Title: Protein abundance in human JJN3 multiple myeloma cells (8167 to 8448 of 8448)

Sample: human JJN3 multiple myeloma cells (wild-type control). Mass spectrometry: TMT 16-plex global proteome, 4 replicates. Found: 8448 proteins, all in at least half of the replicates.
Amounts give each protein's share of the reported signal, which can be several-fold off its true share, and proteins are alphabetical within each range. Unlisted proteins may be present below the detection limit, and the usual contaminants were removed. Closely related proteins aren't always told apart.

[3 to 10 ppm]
A disintegrin and metalloproteinase with thrombospondin motifs 13 (ADAMTS13); A-kinase-interacting protein 1 (AKIP1); Ankyrin repeat and EF-hand domain-containing protein 1 (ANKEF1); Adenine nucleotide translocase lysine N-methyltransferase (ANTKMT); Rho GTPase-activating protein 32 (ARHGAP32); Arpin (ARPIN/AP3S2); Cyclic AMP-dependent transcription factor ATF-3 (ATF3); Bargin (BARGIN); Bcl-2-binding component 3, isoforms 1/2 (BBC3).
Uncharacterized protein C1orf159 (C1orf159); G1/S-specific cyclin-D3 (CCND3); Cyclin-dependent kinase 10 (CDK10); Claudin-12 (CLDN12); CKLF-like MARVEL transmembrane domain-containing protein 7 (CMTM7); Cysteine-rich motor neuron 1 protein (CRIM1); Sphingolipid delta(4)-desaturase DES1 (DEGS1); Doublesex- and mab-3-related transcription factor 1 (DMRT1); Auxilin (DNAJC6).
E3 ubiquitin-protein ligase DZIP3 (DZIP3); Etoposide-induced protein 2.4 homolog (EI24); Immunoglobulin mu Fc receptor (FCMR); Four and a half LIM domains protein 3 (FHL3); Peptidyl-prolyl cis-trans isomerase FKBP14 (FKBP14); Fibronectin type III domain-containing protein 1 (FNDC1); Protein FosB (FOSB); GAS2-like protein 1 (GAS2L1); Protein Aster-C (GRAMD1C).
Intraflagellar transport protein 52 homolog (IFT52); Immunoglobulin superfamily member 3 (IGSF3); Voltage-gated inwardly rectifying potassium channel KCNH3 (KCNH3); BTB/POZ domain-containing protein KCTD6 (KCTD6); Histone-lysine N-methyltransferase KMT5C (KMT5C); Ragulator complex protein LAMTOR4 (LAMTOR4); LETM1 domain-containing protein LETM2, mitochondrial (LETM2); Melanoma-associated antigen 10 (MAGEA10); Dual specificity mitogen-activated protein kinase kinase 5 (MAP2K5).
E3 ubiquitin-protein ligase MARCHF6 (MARCHF6); Serine/threonine-protein kinase MARK1 (MARK1); Muscleblind-like protein 3 (MBNL3); Mitochondrial dynamics protein MID49 (MIEF2); Motile sperm domain-containing protein 1 (MOSPD1); Small ribosomal subunit protein uS3m (MRPS24); Bifunctional methylenetetrahydrofolate dehydrogenase/cyclohydrolase 2, mitochondrial (MTHFD2L); Nephrocystin-4 (NPHP4); Peroxisomal coenzyme A diphosphatase NUDT7 (NUDT7).
Proton-activated chloride channel (PACC1); Partitioning defective 6 homolog beta (PARD6B); Platelet endothelial cell adhesion molecule (PECAM1); E3 ubiquitin-protein ligase pellino homolog 1 (PELI1); Period circadian protein homolog 2 (PER2); GPI alpha-1,4-mannosyltransferase I, stabilizing subunit (PIGX); E3 ubiquitin-protein ligase Praja-1 (PJA1); 85/88 kDa calcium-independent phospholipase A2 (PLA2G6); Ribonuclease P/MRP protein subunit POP5 (POP5).
POU class 2 homeobox associating factor 3 (POU2AF3); Protein phosphatase 1D (PPM1D); Proline-rich transmembrane protein 3 (PRRT3); DNA repair protein RAD51 homolog 3 (RAD51C); RAB6A-GEF complex partner protein 2 (RGP1); Rho-related GTP-binding protein RhoC (RHOC); E3 ubiquitin-protein ligase RNF135 (RNF135); SAC3 domain-containing protein 1 (SAC3D1); SAM and SH3 domain-containing protein 1 (SASH1).
Sigma non-opioid intracellular receptor 1 (SIGMAR1); Mitochondrial dicarboxylate carrier (SLC25A10); UDP-sugar transporter protein SLC35A5 (SLC35A5); Small integral membrane protein 13 (SMIM13); Small integral membrane protein 7 (SMIM7); SNF-related serine/threonine-protein kinase (SNRK); Alpha-1-syntrophin (SNTA1); Serine/threonine-protein kinase 16 (STK16); Transcriptional protein SWT1 (SWT1).
Protein TANC2 (TANC2); TBC1 domain family member 16 (TBC1D16); Tectonic-3 (TCTN3); Transmembrane protein 132A (TMEM132A); Transmembrane protein 186 (TMEM186); Protein O-mannosyl-transferase TMEM260 (TMEM260); Transmembrane protein 50A (TMEM50A); Transient receptor potential cation channel subfamily M member 2 (TRPM2); Ubiquitin carboxyl-terminal hydrolase 40 (USP40).
Protein YIPF4 (YIPF4); Protein YIPF6 (YIPF6); Zinc finger and BTB domain-containing protein 39 (ZBTB39); Zinc finger and BTB domain-containing protein 47 (ZBTB47); Probable ribonuclease ZC3H12C (ZC3H12C); Palmitoyltransferase ZDHHC16 (ZDHHC16); Zinc finger protein 37 homolog (ZFP37); Lateral signaling target protein 2 homolog (ZFYVE28); Zinc finger protein 101 (ZNF101).
Zinc finger protein 286A (ZNF286A/ZNF286B); Zinc finger protein 44 (ZNF44); Putative zinc finger protein 730 (ZNF730); Zinc finger protein 823 (ZNF823).

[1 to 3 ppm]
1-acylglycerol-3-phosphate O-acyltransferase ABHD5 (ABHD5); Adhesion G protein-coupled receptor A3 (ADGRA3); Protein ADM2 (ADM2); Actin filament-associated protein 1 (AFAP1); Interferon-inducible protein AIM2 (AIM2); Adherens junction-associated protein 1 (AJAP1); Anaphase-promoting complex subunit 11 (ANAPC11); Ankyrin repeat and LEM domain-containing protein 1 (ANKLE1); AP-4 complex subunit sigma-1 (AP4S1).
Ankyrin repeat and SOCS box protein 3 (ASB3); Single-strand DNA endonuclease ASTE1 (ASTE1); ATP synthase subunit C lysine N-methyltransferase (ATPSCKMT); Beta-1,4-galactosyltransferase 4 (B4GALT4); Bublin coiled-coil protein (BBLN); BTB/POZ domain-containing protein 9 (BTBD9); UPF0561 protein C2orf68 (C2orf68); Chromobox protein homolog 7 (CBX7); G1/S-specific cyclin-E2 (CCNE2).
Cyclin-Q (CCNQ); C-C chemokine receptor type 1 (CCR1); CMRF35-like molecule 8 (CD300A); M-phase inducer phosphatase 2 (CDC25B); Cyclin-dependent kinase 19 (CDK19); Cyclin-dependent kinase 4 inhibitor D (CDKN2D); Cell adhesion molecule CEACAM1 (CEACAM1/CEACAM8); Carbohydrate sulfotransferase 7 (CHST7); Dual specificity protein kinase CLK4 (CLK4).
Metal transporter CNNM2 (CNNM2); Complexin-1 (CPLX1); Cyclic AMP-responsive element-binding protein 3-like protein 2 (CREB3L2/CREB3L1); Ciliary rootlet coiled-coil protein 2 (CROCC2); 25-hydroxyvitamin D-1 alpha hydroxylase, mitochondrial (CYP27B1); Docking protein 2 (DOK2); Dermatan-sulfate epimerase-like protein (DSEL); Dual specificity phosphatase 28 (DUSP28); Transcription factor E2F8 (E2F8).
Eukaryotic translation initiation factor 4E-binding protein 3 (EIF4EBP3); Enkurin domain-containing protein 1 (ENKD1); Nucleoside diphosphate phosphatase ENTPD5 (ENTPD5); Protein ENTREP3 (ENTREP3); Protein EOLA2 (EOLA2/EOLA1); Exostosin-like 3 (EXTL3); Protein FAM210B, mitochondrial (FAM210B); Protein FAM234B (FAM234B); Protein FAM83D (FAM83D).
Fascin (FSCN1); G antigen 1 (GAGE1/GAGE4/GAGE12F/…); GRB2-associated and regulator of MAPK protein 1 (GAREM1); Gap junction alpha-1 protein (GJA1); D-glucuronyl C5-epimerase (GLCE); G-protein coupled receptor 157 (GPR157); Protein GREB1 (GREB1); G protein-coupled receptor kinase 5 (GRK5); Proheparin-binding EGF-like growth factor (HBEGF).
Histone deacetylase 8 (HDAC8); Heme oxygenase 1 (HMOX1); Interferon-induced transmembrane protein 2 (IFITM2); Intraflagellar transport protein 20 homolog (IFT20); Bifunctional peptidase and (3S)-lysyl hydroxylase JMJD7 (JMJD7/PLA2G4B); Katanin-interacting protein (KATNIP); Lysine-specific demethylase 6B (KDM6B); Lysine-specific demethylase 7A (KDM7A); Kelch-like protein 12 (KLHL12).
Kelch-like protein 29 (KLHL29); Kelch-like protein 36 (KLHL36); Lysosomal-associated transmembrane protein 5 (LAPTM5); Leucine-rich repeat and fibronectin type III domain-containing protein 1 (LRFN1); Leucine-rich repeat serine/threonine-protein kinase 1 (LRRK1); ADP-ribose glycohydrolase MACROD2 (MACROD2); Protein MANBAL (MANBAL); Glycoprotein endo-alpha-1,2-mannosidase-like protein (MANEAL); Multiple epidermal growth factor-like domains protein 9 (MEGF9).
Max-like protein X (MLX); Protein MMP24OS (MMP24OS); Multimerin-2 (MMRN2); Metallophosphoesterase MPPED2 (MPPED2/MPPED1); NADH-ubiquinone oxidoreductase chain 4 (MT-ND4); NADH-ubiquinone oxidoreductase chain 5 (MT-ND5); Myosin-3 (MYH3); Bifunctional heparan sulfate N-deacetylase/N-sulfotransferase 2 (NDST2); NADH dehydrogenase (ubiquinone) complex I, assembly factor 6 (NDUFAF6).
Nuclear receptor subfamily 4immunitygroup A member 1 (NR4A1); Pro-neuregulin-2, membrane-bound isoform (NRG2); 7-methylguanosine phosphate-specific 5'-nucleotidase (NT5C3B); Protein orai-2 (ORAI2); Protein OSCP1 (OSCP1); Polyadenylate-binding protein-interacting protein 2B (PAIP2B); Platelet-derived growth factor C (PDGFC); Acyltransferase PGAP2 (PGAP2); Post-GPI attachment to proteins factor 6 (PGAP6).
N-acetylglucosaminyl-phosphatidylinositol de-N-acetylase (PIGL); Serine/threonine-protein kinase pim-1 (PIM1); Urokinase plasminogen activator surface receptor (PLAUR); Phospholipase D2 (PLD2); Periostin (POSTN); Serine/threonine-protein phosphatase 2A 56 kDa regulatory subunit beta isoform (PPP2R5B); Protease-associated domain-containing protein 1 (PRADC1); Receptor-type tyrosine-protein phosphatase mu (PTPRM); Geranylgeranyl transferase type-2 subunit beta (RABGGTB).
RAS guanyl-releasing protein 2 (RASGRP2); Calcipressin-3 (RCAN3); DNA-binding protein RFX2 (RFX2); Rho-related BTB domain-containing protein 3 (RHOBTB3); Roundabout homolog 3 (ROBO3); RNA pseudouridylate synthase domain-containing protein 1 (RPUSD1); Ras-related GTP-binding protein D (RRAGD); Selenoprotein M (SELENOM); Sentrin-specific protease 8 (SENP8).
Protein SFI1 homolog (SFI1); SH3 domain-binding protein 5 (SH3BP5); Protein Shroom2 (SHROOM2); Thiamine transporter 1 (SLC19A2); Brain mitochondrial carrier protein 1 (SLC25A14); Solute carrier family 2, facilitated glucose transporter member 8 (SLC2A8); Solute carrier family 35 member B1 (SLC35B1); Solute carrier family 52, riboflavin transporter, member 2 (SLC52A2); Structural maintenance of chromosomes protein 1B (SMC1B).
Spermatogenesis-associated protein 2-like protein (SPATA2L); DNA-dependent metalloprotease SPRTN (SPRTN); SLIT-ROBO Rho GTPase-activating protein 3 (SRGAP3); CMP-N-acetylneuraminate-beta-galactosamide-alpha-2,3-sialyltransferase 2 (ST3GAL2); CMP-N-acetylneuraminate-beta-galactosamide-alpha-2,3-sialyltransferase 4 (ST3GAL4); ATPase SWSAP1 (SWSAP1); TBC1 domain family member 8 (TBC1D8); Transcription elongation factor A N-terminal and central domain-containing protein 2 (TCEANC2); Terminal nucleotidyltransferase 4A (TENT4A).
Tigger transposable element-derived protein 1 (TIGD1); Mitochondrial import inner membrane translocase subunit Tim22 (TIMM22); Transmembrane protein 104 (TMEM104); Transmembrane protein 143 (TMEM143); BOS complex subunit TMEM147 (TMEM147); Protein kish-A (TMEM167A); Transmembrane protein 41A (TMEM41A); Tumor protein p53-inducible protein 11 (TP53I11); Tubulin polyglutamylase complex subunit 1 (TPGS1).
E3 ubiquitin-protein ligase TRIM23 (TRIM23); TSC22 domain family protein 2 (TSC22D2); Thyrotropin receptor (TSHR); Tetraspanin-3 (TSPAN3); Translocator protein (TSPO); Testis-specific Y-encoded-like protein 4 (TSPYL4); Tubulin beta-3 chain (TUBB3); Ubiquitin domain-containing protein 1 (UBTD1/UBTD2); UL16-binding protein 3 (ULBP3).
Protein unc-119 homolog A (UNC119); Ubiquinol-cytochrome-c reductase complex assembly factor 3 (UQCC3); U6 snRNA phosphodiesterase 1 (USB1); Protein YAE1 homolog (YAE1); Transcriptional coactivator YAP1 (YAP1); Protein YIPF5 (YIPF5); Zinc finger and BTB domain-containing protein 12 (ZBTB12); Palmitoyltransferase ZDHHC21 (ZDHHC21); Zinc finger MYM-type protein 6 (ZMYM6).
Zinc finger protein 121 (ZNF121); Zinc finger protein 3 (ZNF3); Zinc finger protein 394 (ZNF394); Zinc finger protein 576 (ZNF576); Zinc finger protein 700 (ZNF700); Zinc finger protein 709 (ZNF709); Zinc finger protein 746 (ZNF746); Zinc finger protein 76 (ZNF76); Zinc finger and SCAN domain-containing protein 25 (ZSCAN25).
Zinc finger and SCAN domain-containing protein 5A (ZSCAN5A); Protein zyg-11 homolog A (ZYG11A).

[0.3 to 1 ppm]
Alpha/beta hydrolase domain-containing protein 17A (ABHD17A); Androgen-induced gene 1 protein (AIG1); Ankyrin repeat and SOCS box protein 13 (ASB13); Protein bassoon (BSN); Circadian locomoter output cycles protein kaput (CLOCK/NPAS2); Coenzyme Q-binding protein COQ10 homolog B, mitochondrial (COQ10B); N(G),N(G)-dimethylarginine dimethylaminohydrolase 1 (DDAH1); Centriolar and ciliogenesis-associated protein HYLS1 (HYLS1); Inositol-3-phosphate synthase 1 (ISYNA1); KN motif and ankyrin repeat domain-containing protein 3 (KANK3); ATP synthase F(0) complex subunit a (MT-ATP6); Protein disulfide-isomerase A2 (PDIA2); cAMP-dependent protein kinase inhibitor gamma (PKIG); DNA-directed RNA polymerases I, II, and III subunit RPABC4 (POLR2K); RING finger protein 122 (RNF122); E3 ubiquitin-protein ligase SMURF2 (SMURF2/SMURF1); Transgelin (TAGLN); Transcription factor 19 (TCF19); Talin rod domain-containing protein 1 (TLNRD1); Actin-binding protein WASF3 (WASF3); WD repeat and FYVE domain-containing protein 2 (WDFY2); Probable palmitoyltransferase ZDHHC24 (ZDHHC24).

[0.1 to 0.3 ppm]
1-phosphatidylinositol 4,5-bisphosphate phosphodiesterase delta-3 (PLCD3); Serine/threonine-protein kinase ULK4 (ULK4).